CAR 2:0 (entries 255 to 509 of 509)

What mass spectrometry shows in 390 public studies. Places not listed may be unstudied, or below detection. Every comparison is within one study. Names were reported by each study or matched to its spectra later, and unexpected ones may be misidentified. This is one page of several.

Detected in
quadriceps muscle (Mus musculus) — 1 study
hypothalamus (Mus musculus) — 1 study
nucleus accumbens (Mus musculus) — 1 study
cecal contents (Mus musculus with Clostridioides difficile) — 1 study
tumor interstitial fluid (Mus musculus) — 1 study
blood (Mus musculus) — 1 study
anterior cortex (Mus musculus) — 1 study
soft tissue sarcoma (Mus musculus) — 1 study
urine (Mus musculus) — 1 study
urine (Mus musculus with Clostridium sporogenes) — 1 study
blood plasma (Mus musculus with Plasmodium chabaudi) — 1 study
heart ventricle (Mus musculus) — 1 study
peritoneal macrophages (Mus musculus) — 1 study
stress erythroid progenitors (Mus musculus) — 1 study
duodenum (Mus musculus) — 1 study
skeletal muscle (tibialis anterior) (Mus musculus) — 1 study
skeletal muscle (upper arm) (Mus musculus) — 1 study
4T1 cells (Mus musculus) — 1 study
cecum (Mus musculus with Escherichia coli) — 1 study
cecum (Mus musculus with microbial community) — 1 study
intestinal epithelial cells (Mus musculus) — 1 study
Fh1fl/fl cells (Mus musculus) — 1 study
Fh1-/- cells (Mus musculus) — 1 study
kidney epithelial cells (Mus musculus) — 1 study
mesenchymal stem cells (Mus musculus) — 1 study
spleen B cells (Mus musculus) — 1 study
hypothalamus neurons (Mus musculus) — 1 study
blood CD8+ T cells (Mus musculus) — 1 study
spleen and lymph node CD8+ T cells (Mus musculus) — 1 study
large intestine contents (Mus musculus) — 1 study
large intestine contents (Mus musculus with Eggerthella lenta) — 1 study
small intestine contents (Mus musculus) — 1 study
small intestine contents (Mus musculus with Eggerthella lenta) — 1 study
choroid plexus (Mus musculus) — 1 study
peripheral blood mononuclear cells (Mus musculus) — 1 study
spleen macrophages (Mus musculus) — 1 study
liver macrophages (Mus musculus) — 1 study
cultured kidney cells (Mus musculus) — 1 study
fetal brain (Mus musculus) — 1 study
fetal heart (Mus musculus) — 1 study
MEL cells (Mus musculus) — 1 study
embryonic liver (Mus musculus) — 1 study
embryonic cerebrospinal fluid (Mus musculus) — 1 study
colon mucosa (Mus musculus) — 1 study
CAR-T cells (Mus musculus) — 1 study
microglia (Mus musculus) — 1 study
stomach contents (Mus musculus) — 1 study
proximal small intestine contents (Mus musculus) — 1 study
mid small intestine contents (Mus musculus) — 1 study
distal small intestine contents (Mus musculus) — 1 study
white adipose tissue (Mus musculus) — 1 study
amygdala (Mus musculus) — 1 study
hippocampus (Mus musculus) — 1 study
bronchoalveolar lavage fluid (Mus musculus) — 1 study
bone marrow-derived macrophages (Mus musculus with Escherichia coli) — 1 study
Pfa1 cells (Mus musculus) — 1 study
cerebral cortex (Mus musculus) — 1 study
lung tumor-derived cell lines (Mus musculus) — 1 study
gastrocnemius muscle (Mus musculus) — 1 study
3T3-L1 cells (Mus musculus) — 1 study
HY15549 cells (Mus musculus) — 1 study
portal vein plasma (Mus musculus) — 1 study
small cell lung cancer cells (Mus musculus) — 1 study
T cells (Mus musculus) — 1 study
small intestine lumen (Mus sp.) — 1 study
large intestine lumen (Mus sp.) — 1 study
blood serum (Oncorhynchus mykiss) — 1 study
skeletal muscle (Oryctolagus cuniculus) — 1 study
rumen fluid (Ovis aries) — 1 study
blood (Papio) — 1 study
red blood cells (Plasmodium falciparum with Homo sapiens) — 1 study
cultured cells (Plasmodium falciparum) — 1 study
plant tissue (Platycodon grandiflorus) — 1 study
cultured cells (Pseudo-nitzschia cuspidata) — 1 study
cultured cells (Pseudo-nitzschia multistriata) — 1 study
intestine (Rattus norvegicus) — 1 study
cortex (Rattus norvegicus) — 1 study
hypothalamus (Rattus norvegicus) — 1 study
gastrocnemius muscle (Rattus norvegicus) — 1 study
skeletal muscle (vastus lateralis) (Rattus norvegicus) — 1 study
heart (Rattus norvegicus) — 1 study
kidney (Rattus norvegicus) — 1 study
adrenal gland (Rattus norvegicus) — 1 study
colon (Rattus norvegicus) — 1 study
spleen (Rattus norvegicus) — 1 study
ovary (Rattus norvegicus) — 1 study
small intestine (Rattus norvegicus) — 1 study
brown adipose tissue (Rattus norvegicus) — 1 study
white adipose tissue (Rattus norvegicus) — 1 study
vena cava (Rattus norvegicus) — 1 study
right atrium (Rattus norvegicus) — 1 study
cultured cells (Saccharomyces cerevisiae) — 1 study
bradyzoite tissue cysts (Toxoplasma gondii) — 1 study
tachyzoites (Toxoplasma gondii) — 1 study
tadpole (Xenopus tropicalis) — 1 study
tail (Xenopus tropicalis) — 1 study
whole tadpole (Xenopus tropicalis) — 1 study
gut (microbial community with Mus musculus) — 1 study
small intestine contents (microbial community with Mus musculus) — 1 study
stromatolite (microbial community) — 1 study
feces (microbial community with Mus musculus) — 1 study
small intestine lumen (microbial community with Homo sapiens) — 1 study
stool (microbial community with Homo sapiens) — 1 study
open ocean seawater (microbial community) — 1 study
coastal seawater (microbial community) — 1 study
sea ice (microbial community) — 1 study
oceanic water column (microbial community) — 1 study

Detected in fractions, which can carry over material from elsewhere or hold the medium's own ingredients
culture medium (Homo sapiens) — 2 studies
culture medium (Mus musculus) — 2 studies
endometrial mesenchymal stem cells, culture medium (Homo sapiens) — 1 study
HT-29 cells, culture medium (Homo sapiens) — 1 study
Caco-2 cells, culture medium (Homo sapiens) — 1 study
cardiac fibroblasts, culture medium (Homo sapiens) — 1 study
induced neural stem cells, culture medium (Homo sapiens) — 1 study
BT-474 cells, culture medium (Homo sapiens) — 1 study
CAR-T cells, culture medium (Homo sapiens) — 1 study
erythrocyte culture medium, culture medium (Homo sapiens) — 1 study
erythrocyte culture medium, culture medium (Homo sapiens with Babesia divergens) — 1 study
neural progenitor cells, culture medium (Homo sapiens) — 1 study
heart interstitial fluid, interstitial fluid (Mus musculus) — 1 study
kidney interstitial fluid, interstitial fluid (Mus musculus) — 1 study
liver interstitial fluid, interstitial fluid (Mus musculus) — 1 study
lung interstitial fluid, interstitial fluid (Mus musculus) — 1 study
mesenchymal stem cells, cytosol (Mus musculus) — 1 study
mesenchymal stem cells, mitochondria (Mus musculus) — 1 study
cultured cells, culture medium (Veillonella parvula) — 1 study
stromatolite barrage pool water, dissolved organic matter (microbial community) — 1 study
coastal seawater, dissolved organic matter (microbial community) — 1 study
surface seawater, particulate matter (microbial community) — 1 study
reactor water, culture medium (microbial community) — 1 study

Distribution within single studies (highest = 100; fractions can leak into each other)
Canis lupus familiaris: ileum 100, duodenum 91, colon 30, rectum 10
Mus musculus: heart 100, lung 72, liver 51, kidney 40
Mus musculus: heart interstitial fluid interstitial fluid 100, kidney interstitial fluid interstitial fluid 91, lung interstitial fluid interstitial fluid 64, liver interstitial fluid interstitial fluid 14

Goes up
human 143B osteosarcoma cells; antimycin and myxothiazol (24 h) vs ethanol vehicle, in wild-type cells: 6.6× (n=3)
human 143B osteosarcoma cells; antimycin and myxothiazol (24 h) vs ethanol vehicle, in ScURA-expressing cells: 1.5× (n=3)
plasma of mice bearing A375 human melanoma xenografts; long-chain triglyceride ketogenic diet vs control diet: 1.5× (n=11)
plasma of mice bearing A375 human melanoma xenografts; LCT-MCT ketogenic diet vs control diet: 2.3× (n=10)
plasma of mice bearing WM3000 human melanoma xenografts; LCT-MCT ketogenic diet vs control diet: 2.3× (n=12)
plasma of mice bearing WM47 human melanoma xenografts; LCT-MCT ketogenic diet vs control diet: 1.6× (n=7)
blood plasma of untrained adult men in the moderate-intensity exercise arm; immediately after moderate-intensity exercise vs before exercise: 1.7× (n=9)
blood plasma of untrained adult men in the moderate-intensity exercise arm; 3 h after moderate-intensity exercise vs before exercise: 2.3× (n=9)
blood plasma of untrained adult men in the sprint-interval exercise arm; immediately after sprint-interval exercise vs before exercise: 2.1× (n=10)
blood plasma of untrained adult men in the sprint-interval exercise arm; 3 h after sprint-interval exercise vs before exercise: 2.1× (n=10)
peripheral blood serum of adult humans; cirrhosis from non-PSC liver disease vs healthy normal donors: 2× (n=9)
serum of mice; 8% hypoxia for 2 days vs normoxia: 7.4× (n=8)
serum of adult male C57BL/6J mice; offspring high-fat diet vs control diet, mothers on control diet: 1.7× (n=7)
serum of male student race-walking athletes; immediately after race walk vs before race walk: 2.8× (n=19)
bone marrow-derived macrophages differentiated in culture from mice; heat-killed vs live E. coli (18 h), wild type: 1.5× (n=7)
bone marrow-derived macrophages differentiated in culture from mice; heat-killed vs live E. coli (6 h), wild type: 2.6× (n=7)
culture medium from human bone marrow mesenchymal stromal cells; adipogenic vs control medium, both with normal glucose at 21 days: 2.7× (n=4)
human BT-474 breast cancer cells; 5 uM TVB-2640 (24 h) vs DMSO control: 1.7× (n=3)
in vitro differentiated CD4+ T cells from wild-type C57BL/6 mice; Th17 conditions vs no added cytokines, wild type: 2.7× (n=3)
cecal contents of adult C57BL/6 mice; streptomycin treatment vs untreated: 4.8× (n=4)
cecal contents of 129S1/SvImJ mice; metronidazole vs placebo, both on high-fat diet: 4.1× (n=4)
cecal contents of 129S1/SvImJ mice; vancomycin vs placebo, both on high-fat diet: 3.6× (n=4)
cecal contents of C57BL/6J mice; metronidazole vs placebo, both on high-fat diet: 3.4× (n=4)
cecal contents of C57BL/6J mice; vancomycin vs placebo, both on high-fat diet: 4.5× (n=4)
fresh cerebrospinal fluid of CD-1 mice vs fresh cerebrospinal fluid of adult CD-1 mice; embryonic (E14.5) CSF vs adult female CSF, both fresh: 15× (n=4)
fresh cerebrospinal fluid of CD-1 mice vs fresh cerebrospinal fluid of adult CD-1 mice; embryonic (E14.5) CSF vs adult male CSF, both fresh: 11× (n=4)
frozen cerebrospinal fluid of CD-1 mice vs frozen cerebrospinal fluid of adult CD-1 mice; embryonic (E14.5) CSF vs adult female CSF, both frozen: 17× (n=4)
frozen cerebrospinal fluid of CD-1 mice vs frozen cerebrospinal fluid of adult CD-1 mice; embryonic (E14.5) CSF vs adult male CSF, both frozen: 16× (n=4)
intracellular metabolites of Sinorhizobium meliloti Rm2011 cells grown in M9 minimal medium with sucrose; pSymA deletion vs wild type: 1.9× (n=5)
Saccharomyces cerevisiae cells grown in synthetic complete medium; histone H3 H113N mutant vs wild type: 4.7× (n=5)
Saccharomyces cerevisiae cells grown in synthetic complete medium; GSH1 deletion vs wild type: 1.9× (n=5)
whole zebrafish embryos at 48 h post-fertilization; 5 nM rotenone vs vehicle (DMSO): 2× (n=3)
whole zebrafish embryos at 48 h post-fertilization; 40 uM Fasnall vs vehicle (DMSO): 1.8× (n=3)
feces of infants and young children; age 2 months vs birth: 2.4× (n=40)
glioma tumor neurospheres grown in culture; IDH1 knockdown vs no knockdown: 3.7× (n=5)
heart of adult male C57BL/6 mice; daytime feeding vs night feeding, collected at ZT19: 1.6× (n=3)
mouse HY15549 iSNAT2 KPC pancreatic cancer cells (endogenous Slc38a2 deleted, dox-inducible human SLC38A2); SNAT2 knockout (no doxycycline) vs SNAT2 re-expressed (doxycycline): 6× (n=5)
intestinal epithelial cells from the proximal small intestine of adult Dars2 fl/fl mice; Dars2 knockout vs control, both Dars2 fl/fl mice given tamoxifen: 1.5× (n=8)
Fh1 floxed mouse kidney epithelial cells expressing Cas9; Fh1 knockout vs Fh1 floxed, both with Cas9 only: 1.9× (n=3)
Fh1 floxed mouse kidney epithelial cells expressing Cas9; Fh1 knockout vs Fh1 floxed, both with Cas9 only: 1.6× (n=3)
whole 7-day-old zebrafish larvae; ndufs2-/- vs wild type: 3.7× (n=3)
liver of adult male C57BL/6 mice; daytime feeding vs night feeding, collected at ZT23: 12× (n=3)
liver of adult female NSG mice; Fasnall (1 h) vs control: 1.6× (n=3)
liver of adult female NSG mice; Fasnall (6 h) vs control: 1.7× (n=3)
liver of male obese-prone CD Sprague Dawley rats fed a high-fat/high-sucrose diet; GalNAc-siChREBP vs GalNAc-siCtrl: 1.6× (n=4)
mouse erythroleukemia (MEL) cells; inosine vs vehicle, both in 2,000 nM folic acid: 2.3× (n=3)
mouse erythroleukemia (MEL) cells; inosine vs vehicle, both in 100 nM folic acid: 2.5× (n=3)
WM47 human melanoma xenograft tumors in mice; long-chain triglyceride ketogenic diet vs control diet: 1.9× (n=7)
human NALM6 leukemia cells; BCS vs vehicle: 1.7× (n=3)
filtered water from membrane biofilm reactors degrading CTAB, composite and polypropylene membranes pooled; no added ammonium vs 3 g/L ammonium, both with 160 mg/L CTAB at high oxygen pressure: 3.4× (n=6)
red blood cells of adult male C57BL/6 mice; Prdx2 knockout vs wild type, biotin-labelled cells at 20 days: 1.6× (n=4)
leukodepleted packed red blood cells from healthy adult donors in ACD-A/AS-3 additive solution, cold-stored; 42 days of cold storage vs 1 day: 2.2× (n=6)
human REH leukemia cells; BCS vs vehicle: 5.4× (n=3)
right ventricular free wall of adult male rats; SC144 vs vehicle, both in monocrotaline rats: 2× (n=10)
suspended particulate matter from the North Pacific Subtropical Gyre collected on 0.2 um filters; anticyclonic vs cyclonic eddy center, 20 m below deep chlorophyll maximum: 2.6× (n=3)
quadriceps muscle of 8-month-old male mice; ZT22 vs ZT10 in wild type: 1.6× (n=3)

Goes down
mouse 3T3-L1 cells; MDI differentiation day 2 vs undifferentiated: 3.2× (n=3)
human A375 melanoma cells; ranolazine vs no ranolazine in vemurafenib-resistant cells: 1.9× (n=4)
amygdala of adult male mice; antibiotic treatment vs conventional microbiota, at ZT23: 3.5× (n=8)
amygdala of adult male mice; germ-free vs conventional microbiota, at ZT17: 3.2× (n=8)
plasma of 129S6/SvEvTac mice from Taconic Farms; high-fat diet with placebo vs chow diet: 1.6× (n=4)
blood plasma of male Wistar rats; diet-induced obesity vs lean: 1.6× (n=4)
serum of adult people; Crohn disease vs non-IBD controls: 2.6× (n=20)
serum of adult people; Crohn disease vs ulcerative colitis: 2.2× (n=20)
serum of adult mice; chronic 10% CCl4 vs olive oil control: 1.6× (n=6)
serum of adult male CD2F1 mice bearing C26 colon carcinoma tumors; cachectic vs non-cachectic C26 tumor, both on isocaloric feeding: 1.5× (n=10)
bone marrow-derived macrophages from mice, cultured with L929-conditioned medium; LPS priming and ATP stimulation vs untreated: 4.9× (n=4)
bone marrow-derived macrophages differentiated in culture from mice; live E. coli (18 h) vs untreated, wild type: 1.9× (n=3)
activated CD8+ T cells from mouse spleen and lymph nodes, cultured in vitro; GOT1 knockout vs wild type, in serine-replete medium: 1.7× (n=3)
activated CD8+ T cells from mouse spleen and lymph nodes, cultured in vitro; GOT1 knockout vs wild type, in serine-free medium: 2× (n=3)
cecal contents of mice; 36 °C vs 22 °C ambient temperature for 7 days: 1.6× (n=10)
cecal contents of BALB/c mice colonized with a 14-member synthetic human gut microbiota vs cecal contents of germ-free BALB/c mice; 14SM colonization vs germ-free, both on fiber-free diet: 2.4× (n=4)
cocoon shells of Bombyx mori silkworm races; historical vs contemporary cocoon shells: 21× (n=25)
feces of germ-free C57BL/6 mice; Clostridia consortium colonization vs germ-free: 8.1× (n=4)
feces of germ-free C57BL/6 mice; Escherichia coli colonization vs germ-free: 4.7× (n=3)
feces of mice; acute 5% CCl4 (single dose) vs olive oil control: 3.5× (n=6)
feces of infants and young children; age 24 months vs birth: 16× (n=40)
feces of 8-week-old male C57BL/6 mice; DSS plus GOS and L. reuteri vs DSS alone: 28× (n=6)
feces of adult male C57BL/6 mice; Altered Schaedler flora colonization vs germ-free: 2.4× (n=6)
feces of adult male C57BL/6 mice; specific pathogen free microbiota vs germ-free: 11× (n=6)
cultured human fibroblasts from patients; 5 days low serum vs standard culture, patient fibroblasts: 4× (n=7)
cultured human fibroblasts from patients; 5 days low serum vs standard culture, control fibroblasts: 5.4× (n=7)
hearts of aged (24-month-old) male C57BL/6J mice; LPS (1 mg/kg, 18 h) vs sham control: 1.7× (n=5)
hearts of young adult (10-week-old) male C57BL/6J mice; LPS (3 mg/kg, 18 h) vs sham control: 3.2× (n=6)
heart ventricle of male mice; Rev-erbα/β cardiomyocyte knockout vs wild type, both on high-fat high-sucrose diet: 2.1× (n=3)
heart ventricles of 10-week-old male mice; Rev-erb alpha/beta cardiomyocyte knockout vs wild type, both harvested at ZT6: 2.7× (n=3)
heart ventricles of 10-week-old male mice; Rev-erb alpha/beta cardiomyocyte knockout vs wild type, both harvested at ZT18: 2.1× (n=3)
human K562 cells; 100 nM folic acid for 8 days vs 2,000 nM folic acid: 1.8× (n=3)
kidney of adult mice; cecal ligation and puncture sepsis (24 h) vs sham, both given 12C-serine: 4.2× (n=4)
liver tissue of mice; metformin vs saline: 2.5× (n=5)
liver of mice; chronic 10% CCl4 vs olive oil control: 4.5× (n=6)
liver of adult mice with AAV-mediated hepatocyte Cox10 deletion or floxed controls; Cox10 knockout vs Cox10 floxed control: 1.7× (n=5)
canine MDCK kidney cells; Exoc5 knockdown vs control: 2.3× (n=6)
mouse erythroleukemia (MEL) cells in culture; 100 nM folic acid for 4 days vs 2,000 nM folic acid: 1.9× (n=4)
mouse erythroleukemia (MEL) cells in culture; 100 nM folic acid for 6 days vs 2,000 nM folic acid: 1.7× (n=3)
mouse erythroleukemia (MEL) cells in culture; 100 nM folic acid for 8 days vs 2,000 nM folic acid: 1.8× (n=3)
bone marrow mesenchymal stem cells from mouse, commercially obtained, cultured; hypoxia vs normoxia: 2.4× (n=4)
cytosolic fraction of mouse bone marrow mesenchymal stem cells, cultured; hypoxia vs normoxia: 2× (n=4)
mitochondrial fraction of mouse bone marrow mesenchymal stem cells, cultured; hypoxia vs normoxia: 2.4× (n=4)
human NCI/ADR-RES cancer cells vs human OVCAR-8 ovarian cancer cells; chemoresistant NCI/ADR-RES vs chemosensitive parental OVCAR-8 cells: 2.1× (n=4)
neutrophils isolated from human blood; severe vs mild COVID-19: 2.1× (n=26)
FACS-sorted prominin-1-positive proximal tubule cells from kidneys of newborn (P0) mice; rapamycin vs untreated, in Tsc1 knockout: 1.5× (n=3)
human A+ erythrocyte cultures (pellets); Babesia divergens infection vs uninfected: 1.9× (n=5)
red blood cells of adult male C57BL/6 mice; 20 days vs 8 days after biotin labelling, wild-type biotin-labelled cells: 2.5× (n=4)
red blood cells of adult male C57BL/6 mice; 20 days vs 8 days after biotin labelling, Prdx2 knockout biotin-labelled cells: 1.6× (n=4)
human REH leukemia cells; BCS plus copper chloride vs BCS alone: 3.7× (n=3)
right ventricular free wall of adult male rats; monocrotaline with vehicle vs control: 1.9× (n=10)
soleus muscle of mice; treated diabetic vs untreated diabetic: 2.1× (n=5)
spleen of mice; 7 Gy irradiation vs not irradiated, both saline-infused: 1.7× (n=4)
spleen of mice; 9 Gy irradiation vs not irradiated, both saline-infused: 2× (n=4)
spleen of mice; 10 Gy irradiation vs not irradiated, both saline-infused: 2× (n=4)
spleen of mice; 11 Gy irradiation vs not irradiated, both saline-infused: 2× (n=4)
spleen of mice; 10 Gy irradiation vs not irradiated, both iron-infused: 1.9× (n=5)
CD11b-positive macrophages isolated from spleen of female mice; Berkeley sickle cell disease vs wild type: 4.3× (n=10)
human SUM-159 breast cancer cells; 5 mM metformin (24 h) vs untreated: 2.1× (n=4)
urine of healthy omnivorous adult women; 4-day vegetarian diet vs habitual omnivorous diet: 2.1× (n=35)

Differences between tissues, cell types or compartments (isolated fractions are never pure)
Mus musculus tissue homogenate supernatant; galea vs brain, day 3 post-infection: 1.8× lower (n=5)
Mus musculus; kidney vs heart: 3.5× lower (n=8)
Mus musculus; liver vs kidney, both saline-treated: 15× lower (n=5)
Mus musculus; liver vs heart: 2.3× lower (n=8)
Mus musculus interstitial fluid; liver vs heart interstitial fluid: 7.4× lower (n=8)
suspended particulate matter from the North Pacific Subtropical Gyre collected on 0.2 um filters; deep chlorophyll maximum vs surface: 1.5× higher (n=33)